ttg2C – Toluene tolerance ABC transporter, periplasmic substrate-binding protein, Pseudomonas putida

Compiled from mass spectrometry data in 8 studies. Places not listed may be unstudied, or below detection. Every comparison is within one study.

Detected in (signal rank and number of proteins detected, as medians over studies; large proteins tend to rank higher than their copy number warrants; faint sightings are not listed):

cultured cells [rank 650 of 1800 (7 studies, 480 to 1100)]

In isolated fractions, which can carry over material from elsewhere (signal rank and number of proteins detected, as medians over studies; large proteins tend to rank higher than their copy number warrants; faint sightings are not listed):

cultured cells, membranes [rank 680 of 2400 (1 study)]

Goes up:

Pseudomonas putida KT2440 wild-type strain cultures; acetate vs glucose as carbon source: 1.7x (n=3)

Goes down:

engineered Pseudomonas putida KT2440 strain 2162 cells; gacA deletion vs parent strain: 1.8x (n=4)